Homo sapiens CD83 (CD83 antigen) [Q01151]

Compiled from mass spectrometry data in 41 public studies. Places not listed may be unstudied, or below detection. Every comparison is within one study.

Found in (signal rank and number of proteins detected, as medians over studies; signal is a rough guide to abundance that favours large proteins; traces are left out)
• Ewing sarcoma cells | no. 1500 of 7300 (1 study)
• mature monocyte-derived dendritic cells | no. 1100 of 3800 (1 study)
• epidermal keratinocytes | no. 1100 of 3400 (2 studies, 690 to 1600)
• monocyte-derived mature dendritic cells | no. 1300 of 3900 (1 study)
• mature monocyte-derived dendritic cells (Homo sapiens with human herpesvirus 2) | no. 1800 of 3800 (1 study)
• CD4+ T cells | no. 2500 of 7700 (1 study)
• monocyte-derived mature dendritic cells (Homo sapiens with Human alphaherpesvirus 2) | no. 1800 of 3900 (1 study)
• mature monocyte-derived dendritic cells (Homo sapiens with human herpesvirus 1) | no. 2000 of 3800 (1 study)
• urine | no. 1500 of 2200 (3 studies, 510 to 1600)
• RC-K8 cells | no. 2900 of 7800 (1 study)
• monocyte-derived macrophages | no. 2200 of 4300 (3 studies, 2100 to 2300)
• monocyte-derived mature dendritic cells (Homo sapiens with Human alphaherpesvirus 1) | no. 2400 of 3900 (1 study)
• THP-1 macrophages | no. 2900 of 5500 (2 studies, 2000 to 3700)
• T2 cells | no. 2900 of 4700 (1 study)
• LM2 cells | no. 4900 of 7400 (1 study)
• iPSC-derived macrophages | no. 6100 of 9100 (1 study)

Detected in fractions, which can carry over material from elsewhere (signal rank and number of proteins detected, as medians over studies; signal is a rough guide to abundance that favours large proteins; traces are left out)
• OVCAR-8 cells, cell surface | no. 15 of 1300 (1 study)
• P493-6 cells, membranes | no. 390 of 2700 (1 study)
• EBV B lymphoblastoid cells, cell surface | no. 510 of 2700 (1 study)
• C91/PL cells, virions (Homo sapiens with Human T-lymphotropic virus 1) | no. 480 of 2100 (1 study)

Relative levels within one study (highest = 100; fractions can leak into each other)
• BT-549 cells 100, HCC1937 cells 55, HCC1569 cells 36, HCC1187 cells 34, down to HCC70 cells 26
• EBV B lymphoblastoid cells cell surface 100, RS4;11 cells cell surface 10, REH cells cell surface 4, SEM cells cell surface 4
• COG-LL-356h cells 100, COG-LL-317 cells 100, CCRF-SB cells 86, 697 cells 79, down to MOLT-14 cells 6
• fractions of MDA-MB-231 cells: blebbisomes 100, small extracellular vesicles 95, motile vesicles 52, large extracellular vesicles 40

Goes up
• IFNα2a vs untreated — cell surface-enriched proteins from primary human CD14+ monocytes cultured overnight — 2.1-fold (n=5)
• FBL knockdown vs scrambled control, 48 h — cultured human cells — 2.8-fold (n=3)
• FBL knockdown vs scrambled control, 96 h — cultured human cells — 2.6-fold (n=3)
• elesclomol with CuCl2 vs vehicle (DMSO) — human HT-1080 fibrosarcoma cells — 1.5-fold (n=3)
• RSL3 vs vehicle (DMSO) — human HT-1080 fibrosarcoma cells — 2.1-fold (n=3)
• 10 mM FAC vs untreated — human Huh7 hepatoma cells — quantified only in 10 mM FAC (n=4)
• 10 mM FAC with copper vs untreated — human Huh7 hepatoma cells — quantified only in 10 mM Cu-FAC (n=4)
• LPS (6 h) vs unstimulated — human iPSC-derived macrophages (KOLF2 line) differentiated in culture — 5-fold (n=3)
• stimulation (anti-CD3/CD28, IL-12, IL-18, 18 h) vs IL-2 only — IL-2 expanded human MAIT cells isolated from blood and cultured — 6.3-fold (n=4)
• WEHI-092 (6 h) vs DMSO — human MDA-MB-231 breast cancer cells — 3.3-fold (n=5)
• LPS (4 h) vs untreated — human monocyte-derived dendritic cells differentiated in culture from blood monocytes — 3.2-fold (n=5)
• interleukin-4 (M2a polarisation) vs M-CSF-only control — surface proteins of human monocyte-derived macrophages differentiated in culture from CD14+ blood monocytes — 2.5-fold (n=2)
• EZH2 inhibitor vs DMSO — human OCI-Ly18 diffuse large B cell lymphoma cells — 1.5-fold (n=4)
• EZH2 inhibitor vs DMSO — human OCI-Ly7 diffuse large B cell lymphoma cells — 1.8-fold (n=4)
• EZH2 inhibitor vs DMSO — human OCI-Ly8 diffuse large B cell lymphoma cells — 1.9-fold (n=4)
• DOT1L inhibitor plus EZH2 inhibitor vs DMSO — human OCI-Ly8 diffuse large B cell lymphoma cells — 1.7-fold (n=4)
• EZH2 inhibitor vs DMSO — human SU-DHL-6 diffuse large B cell lymphoma cells — 2.2-fold (n=4)
• DOT1L inhibitor plus EZH2 inhibitor vs DMSO — human SU-DHL-6 diffuse large B cell lymphoma cells — 2-fold (n=4)
• Cas9 RNP vs mock electroporation (12 h) — human T cells from healthy donors — 4.9-fold (n=3)

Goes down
• gefitinib (48 h) vs untreated, both with BCL6 siRNA — human A431 epidermoid carcinoma cells — 1.5-fold (n=3)
• EBV infection (14 days) vs uninfected — primary B cells isolated from human peripheral blood and cultured — 2.4-fold (n=3)
• EBV infection (28 days) vs uninfected — primary B cells isolated from human peripheral blood and cultured — 3.1-fold (n=3)
• day 1 vs day 0 of neuronal differentiation — H9 human embryonic stem cells differentiating into induced neurons by NGN2 induction — 2.2-fold (n=2)
• day 2 vs day 0 of neuronal differentiation — H9 human embryonic stem cells differentiating into induced neurons by NGN2 induction — 2.3-fold (n=2)
• day 4 vs day 0 of neuronal differentiation — H9 human embryonic stem cells differentiating into induced neurons by NGN2 induction — 1.9-fold (n=2)
• day 6 vs day 0 of neuronal differentiation — H9 human embryonic stem cells differentiating into induced neurons by NGN2 induction — 1.5-fold (n=2); this study has 3 more such comparisons
• erdafitinib-resistant vs parental — human JMSU1 bladder cancer cells — 2.4-fold (n=3)
• M2a (M-CSF, then IL-4 and IL-13) vs M1 (GM-CSF, then LPS and IFN-γ) — primary human monocyte-derived macrophages differentiated in vitro from blood CD14+ monocytes — quantified only in M1 (n=4)

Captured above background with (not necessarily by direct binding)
• EV RNA-tagged pull-down vs control, 5 h co-incubation — RNA-binding protein pull-downs from human Jurkat T cells co-incubated with EVs from RBE cells — quantified only in EV RNA 5 h (n=3)
• 1 µM XO44 probe vs no probe (DMSO only) — XO44 probe pull-downs from human MV4-11 cells — quantified only in Probe only (n=2)

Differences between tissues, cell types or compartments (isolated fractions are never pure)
• MoVes vs small EVs — extracellular vesicles from human MDA-MB-231 breast cancer cells — 1.7-fold lower (n=3)
• RS4;11 B-ALL cells vs EBV B lymphoblastoid cells — Homo sapiens cell surface — 10-fold lower (n=3)

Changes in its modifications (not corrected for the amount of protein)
• T198 phosphorylation (Q01151): 30 min anti-IgM stimulation vs unstimulated, both with DMSO solvent — human BL-2 Burkitt lymphoma cells — 1.4-fold lower (n=2)